ZC3HC1 (Zinc finger C3HC-type containing 1), Chlorocebus sabaeus

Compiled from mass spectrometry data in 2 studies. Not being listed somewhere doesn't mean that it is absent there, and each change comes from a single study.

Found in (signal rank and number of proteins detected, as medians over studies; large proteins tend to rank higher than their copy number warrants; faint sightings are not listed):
Vero E6 cells | no. 2900 of 6100 (1 study)
COS-7 cells | no. 3500 of 7900 (1 study)
Vero E6 cells (Chlorocebus sabaeus with Severe acute respiratory syndrome coronavirus 2) | no. 3500 of 6100 (1 study)

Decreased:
Vero E6 African green monkey kidney cells; SARS-CoV-2 infection (24 h) vs mock: 1.3-fold (n=3)